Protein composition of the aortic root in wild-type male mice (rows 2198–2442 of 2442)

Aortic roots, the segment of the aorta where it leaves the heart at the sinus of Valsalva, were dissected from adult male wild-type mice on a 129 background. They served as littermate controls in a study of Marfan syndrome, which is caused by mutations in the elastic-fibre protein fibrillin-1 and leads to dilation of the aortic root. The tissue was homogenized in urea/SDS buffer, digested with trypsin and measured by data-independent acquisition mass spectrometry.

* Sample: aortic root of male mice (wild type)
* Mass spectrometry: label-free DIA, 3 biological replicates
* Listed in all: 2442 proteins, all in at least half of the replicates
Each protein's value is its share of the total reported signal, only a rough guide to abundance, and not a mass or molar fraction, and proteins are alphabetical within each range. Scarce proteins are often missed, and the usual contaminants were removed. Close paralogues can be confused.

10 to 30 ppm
* Abca8b, ABC-type organic anion transporter ABCA8B
* Abcb7, Iron-sulfur clusters transporter ABCB7, mitochondrial
* Ambp, Protein AMBP
* Arl8a, ADP-ribosylation factor-like protein 8A
* Atp6v1h, V-type proton ATPase subunit H
* Bag5, BAG family molecular chaperone regulator 5
* Bin1, Myc box-dependent-interacting protein 1
* Bzw1, eIF5-mimic protein 2
* Carm1, Histone-arginine methyltransferase CARM1
* Cdc42ep4, Cdc42 effector protein 4
* Chmp3, Charged multivesicular body protein 3
* Clip1, CAP-Gly domain-containing linker protein 1
* Col3a1, Collagen alpha-1(III) chain
* Coq9, Ubiquinone biosynthesis protein COQ9, mitochondrial
* Ctbp1, C-terminal-binding protein 1
* Ctnnbl1, Beta-catenin-like protein 1
* Dhdh, Trans-1,2-dihydrobenzene-1,2-diol dehydrogenase
* Dhodh, Dihydroorotate dehydrogenase (quinone), mitochondrial
* Eif1ax, Eukaryotic translation initiation factor 1A, X-chromosomal
* Eif1b/Eif1, Eukaryotic translation initiation factor 1b
* Eif3h, Eukaryotic translation initiation factor 3 subunit H
* Eif5b, Eukaryotic translation initiation factor 5B
* Emb, Embigin
* Eml4, Echinoderm microtubule-associated protein-like 4
* Epb41, Protein 4.1
* Exoc7, Exocyst complex component 7
* Fkbp3, Peptidyl-prolyl cis-trans isomerase FKBP3
* Gamt, Guanidinoacetate N-methyltransferase
* Gar1, H/ACA ribonucleoprotein complex subunit 1
* Gclm, Glutamate--cysteine ligase regulatory subunit
* Gnb4, Guanine nucleotide-binding protein subunit beta-4
* Iqsec1, IQ motif and SEC7 domain-containing protein 1
* Klc2/Klc4, Kinesin light chain 2
* Klc3/Klc4/Klc1, Kinesin light chain 3
* Lrrfip2, Leucine-rich repeat flightless-interacting protein 2
* Lsm2, U6 snRNA-associated Sm-like protein LSm2
* Lztfl1, Leucine zipper transcription factor-like protein 1
* M6pr, Cation-dependent mannose-6-phosphate receptor
* Man2a1, Alpha-mannosidase 2
* Man2b1, Lysosomal alpha-mannosidase
* Mark3/Mark1/Mark2/…, MAP/microtubule affinity-regulating kinase 3
* Mboat7, Membrane-bound acylglycerophosphatidylinositol O-acyltransferase MBOAT7
* Mfap5, Microfibrillar-associated protein 5
* Mfn1, Mitofusin-1
* Mri1, Methylthioribose-1-phosphate isomerase
* Mybbp1a, Myb-binding protein 1A
* Nans, N-acetylneuraminate-9-phosphate synthase
* Nmral1, NmrA-like family domain-containing protein 1
* Nup107, Nuclear pore complex protein Nup107
* Nup160, Nuclear pore complex protein Nup160
* Nup98, Nuclear pore complex protein Nup98-Nup96
* P3h1, Prolyl 3-hydroxylase 1
* Pde5a, cGMP-specific 3',5'-cyclic phosphodiesterase
* Phldb2, Pleckstrin homology-like domain family B member 2
* Plod1, Procollagen-lysine,2-oxoglutarate 5-dioxygenase 1
* Plrg1, Pleiotropic regulator 1
* Pmpcb, Mitochondrial-processing peptidase subunit beta
* Polr2b, DNA-directed RNA polymerase II subunit RPB2
* Pon2, Serum paraoxonase/arylesterase 2
* Pqbp1, Polyglutamine-binding protein 1
* Ptbp3, Polypyrimidine tract-binding protein 3
* Ptgs1/Ptgs2, Prostaglandin G/H synthase 1
* Ptx3, Pentraxin-related protein PTX3
* Qsox1, Sulfhydryl oxidase 1
* Rab3a, Ras-related protein Rab-3A
* Rbbp5, Retinoblastoma-binding protein 5
* Rela, Transcription factor p65
* Rps6ka3, Ribosomal protein S6 kinase alpha-3
* RTRAF, RNA transcription, translation and transport factor protein
* Shmt2, Serine hydroxymethyltransferase, mitochondrial
* Slc12a7, Solute carrier family 12 member 7
* Smc1a, Structural maintenance of chromosomes protein 1A
* Snap23, Synaptosomal-associated protein 23
* Snx4, Sorting nexin-4
* Srpra, Signal recognition particle receptor subunit alpha
* Srrm2, Serine/arginine repetitive matrix protein 2
* Srrt, Serrate RNA effector molecule homolog
* Strip1, Striatin-interacting protein 1
* Strn, Striatin
* Sts, Steryl-sulfatase
* Tap1, Antigen peptide transporter 1
* Tcerg1, Transcription elongation regulator 1
* Thop1, Thimet oligopeptidase
* Tmem214, Transmembrane protein 214
* Tnnc1, Troponin C, slow skeletal and cardiac muscles
* Tnpo1, Transportin-1
* Trnt1, CCA tRNA nucleotidyltransferase 1, mitochondrial
* Ufsp2, Ufm1-specific protease 2
* Ybx3, Y-box-binding protein 3

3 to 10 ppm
* Abcc1, Multidrug resistance-associated protein 1
* Abhd11, sn-1-specific diacylglycerol lipase ABHD11
* Acp6, Lysophosphatidic acid phosphatase type 6
* Acsl4, Long-chain-fatty-acid--CoA ligase 4
* Adgre5, Adhesion G protein-coupled receptor E5
* Ank1, Ankyrin-1
* Ankfy1, Rabankyrin-5
* Ap3m1, AP-3 complex subunit mu-1
* Arfgap2, ADP-ribosylation factor GTPase-activating protein 2
* Asah1, Acid ceramidase
* Atp6v1c1, V-type proton ATPase subunit C 1
* Axl, Tyrosine-protein kinase receptor UFO
* Baz1b, Tyrosine-protein kinase BAZ1B
* Bcap31, B-cell receptor-associated protein 31
* Bub3, Mitotic checkpoint protein BUB3
* Caprin1, Caprin-1
* Cbx5, Chromobox protein homolog 5
* Cd38, ADP-ribosyl cyclase/cyclic ADP-ribose hydrolase 1
* Cd93, Complement component C1q receptor
* Chchd6, MICOS complex subunit Mic25
* Clpp, ATP-dependent Clp protease proteolytic subunit, mitochondrial
* Col5a2, Collagen alpha-2(V) chain
* Coq6, Ubiquinone biosynthesis monooxygenase COQ6, mitochondrial
* Cpox, Oxygen-dependent coproporphyrinogen-III oxidase, mitochondrial
* Cpsf6, Cleavage and polyadenylation specificity factor subunit 6
* Crtap, Cartilage-associated protein
* Cryge/Crygf/Crygd/…, Gamma-crystallin E
* Cul4a, Cullin-4A
* Cyb5a, Cytochrome b5
* D2hgdh, D-2-hydroxyglutarate dehydrogenase, mitochondrial
* Dhrs7b, Dehydrogenase/reductase SDR family member 7B
* Dlgap4, Disks large-associated protein 4
* Dock1, Dedicator of cytokinesis protein 1
* Dtd2, D-aminoacyl-tRNA deacylase 2
* Eif3k, Eukaryotic translation initiation factor 3 subunit K
* Eif4e, Eukaryotic translation initiation factor 4E
* Emc2, ER membrane protein complex subunit 2
* Emc4, ER membrane protein complex subunit 4
* Eno2, Gamma-enolase
* Ensa/Arpp19, Alpha-endosulfine
* Epdr1, Mammalian ependymin-related protein 1
* Exoc4, Exocyst complex component 4
* Fabp5, Fatty acid-binding protein 5
* Fbxo6, F-box only protein 6
* Fcho2, F-BAR domain only protein 2
* Fkbp7, Peptidyl-prolyl cis-trans isomerase FKBP7
* Fubp1, Far upstream element-binding protein 1
* Fxr2, RNA-binding protein FXR2
* Gatad2b, Transcriptional repressor p66-beta
* Gcn1, Stalled ribosome sensor GCN1
* Gns, N-acetylglucosamine-6-sulfatase
* Grk3/Grk2, G protein-coupled receptor kinase 3
* Gtf2i, General transcription factor II-I
* Hagh, Hydroxyacylglutathione hydrolase, mitochondrial
* Hectd1, E3 ubiquitin-protein ligase HECTD1
* Hip1r, Huntingtin-interacting protein 1-related protein
* Hrg, Histidine-rich glycoprotein
* Hsdl1, Inactive hydroxysteroid dehydrogenase-like protein 1
* Ifitm2, Interferon-induced transmembrane protein 2
* Ifitm3, Interferon-induced transmembrane protein 3
* Igf2r, Cation-independent mannose-6-phosphate receptor
* Ipo9, Importin-9
* Irgm1, Immunity-related GTPase family M protein 1
* Iscu, Iron-sulfur cluster assembly enzyme ISCU
* Itgb4, Integrin beta-4
* Kif13a, Kinesin-like protein KIF13A
* Kpna1, Importin subunit alpha-5
* Kpna3, Importin subunit alpha-4
* Kpna4, Importin subunit alpha-3
* Lamtor3, Ragulator complex protein LAMTOR3
* Lmod2, Leiomodin-2
* Lnpk, Endoplasmic reticulum junction formation protein lunapark
* Lrrc47, Leucine-rich repeat-containing protein 47
* Lrrc8a, Volume-regulated anion channel subunit LRRC8A
* Ltbp3, Latent-transforming growth factor beta-binding protein 3
* Lyz2, Lysozyme C-2
* Map2k2, Dual specificity mitogen-activated protein kinase kinase 2
* Map2k6/Map2k3, Dual specificity mitogen-activated protein kinase kinase 6
* Map6, Microtubule-associated protein 6
* Mbd2, Methyl-CpG-binding domain protein 2
* Mcu, Calcium uniporter protein, mitochondrial
* Memo1, Protein MEMO1
* Metap1, Methionine aminopeptidase 1
* Mmp2, 72 kDa type IV collagenase
* Mtor, Serine/threonine-protein kinase mTOR
* Ncf1, Neutrophil cytosol factor 1
* Nck1, SH2/SH3 adapter protein Nck1
* Ncln, BOS complex subunit NCLN
* Nfs1, Cysteine desulfurase
* Nif3l1, NIF3-like protein 1
* Nploc4, Nuclear protein localization protein 4 homolog
* Nrbp1, Nuclear receptor-binding protein
* Nrp1, Neuropilin-1
* Nucb2, Nucleobindin-2
* Nudcd3, NudC domain-containing protein 3
* Odr4, Protein odr-4 homolog
* P01665, Ig kappa chain V-III region PC 7043
* Pcna, Proliferating cell nuclear antigen
* Pcyt1b/Pcyt1a, Choline-phosphate cytidylyltransferase B
* Pdlim2, PDZ and LIM domain protein 2
* Pdpk1, 3-phosphoinositide-dependent protein kinase 1
* Pds5a, Sister chromatid cohesion protein PDS5 homolog A
* Pds5b, Sister chromatid cohesion protein PDS5 homolog B
* Pml, Protein PML
* Polr2c, DNA-directed RNA polymerase II subunit RPB3
* Ppp1r21, Protein phosphatase 1 regulatory subunit 21
* Prpf4, U4/U6 small nuclear ribonucleoprotein Prp4
* Ptpn1, Tyrosine-protein phosphatase non-receptor type 1
* Pygl, Glycogen phosphorylase, liver form
* Rab32, Ras-related protein Rab-32
* Rabac1, Prenylated Rab acceptor protein 1
* Rad23b, UV excision repair protein RAD23 homolog B
* Rbm25, RNA-binding protein 25
* Rigi, Antiviral innate immune response receptor RIG-I
* Rmdn2, Regulator of microtubule dynamics protein 2
* Sar1b, Small COPII coat GTPase SAR1B
* Sart3, Spliceosome associated factor 3, U4/U6 recycling protein
* Scaf4/Scaf8, SR-related and CTD-associated factor 4
* Scpep1, Retinoid-inducible serine carboxypeptidase
* Sec63, Translocation protein SEC63 homolog
* Serpinb1a, Leukocyte elastase inhibitor A
* Slc25a22, Mitochondrial glutamate carrier 1
* Smpd2, Sphingomyelin phosphodiesterase 2
* Snrpa, U1 small nuclear ribonucleoprotein A
* Snrpb2, U2 small nuclear ribonucleoprotein B''
* Snrpc, U1 small nuclear ribonucleoprotein C
* Srd5a3, Polyprenal reductase
* Stat1, Signal transducer and activator of transcription 1
* Stat5b/Stat5a, Signal transducer and activator of transcription 5B
* Stk39, STE20/SPS1-related proline-alanine-rich protein kinase
* Supt5h, Transcription elongation factor SPT5
* Tbc1d1, TBC1 domain family member 1
* Tm9sf4, Transmembrane 9 superfamily member 4
* Tnpo2/Tnpo1, Transportin-2
* Tom1, Target of Myb1 membrane trafficking protein
* Trim3, Tripartite motif-containing protein 3
* Ttc7b, Tetratricopeptide repeat protein 7B
* Txnrd2, Thioredoxin reductase 2, mitochondrial
* Ube2j1, Ubiquitin-conjugating enzyme E2 J1
* Ubtf, Nucleolar transcription factor 1
* Ubxn6, UBX domain-containing protein 6
* Usp47, Ubiquitin carboxyl-terminal hydrolase 47
* Vps13c, Intermembrane lipid transfer protein VPS13C
* Yif1b, Protein YIF1B

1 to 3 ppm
* Cpsf1, Cleavage and polyadenylation specificity factor subunit 1
* Cstf1, Cleavage stimulation factor subunit 1
* Eng, Endoglin
* Exosc6, Exosome complex component MTR3
* Gmfb, Glia maturation factor beta
* Itpr2, Inositol 1,4,5-trisphosphate-gated calcium channel ITPR2
* Necap2, Adaptin ear-binding coat-associated protein 2
* P01662, Ig kappa chain V-III region ABPC 22/PC 9245
* Pnkp, Bifunctional polynucleotide phosphatase/kinase
* Rsl1d1, Ribosomal L1 domain-containing protein 1
* Vldlr, Very low-density lipoprotein receptor
* Zc3hav1, Zinc finger CCCH-type antiviral protein 1